# Os10g0113000 (Probable NAD(P)H-dependent oxidoreductase 1) in Oryza sativa

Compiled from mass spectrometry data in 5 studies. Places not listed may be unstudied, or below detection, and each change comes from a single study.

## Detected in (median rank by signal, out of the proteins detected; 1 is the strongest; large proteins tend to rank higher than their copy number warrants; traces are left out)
- leaf	rank 1500 of 7500 (3 studies, 1200 to 2300)
- seedling	rank 1400 of 4200 (1 study)
- cultured cells	rank 1200 of 1900 (1 study)
- seed	rank 3700 of 6000 (1 study)

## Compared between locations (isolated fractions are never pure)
- seed vs leaf — Oryza sativa — 4.1x lower (n=3)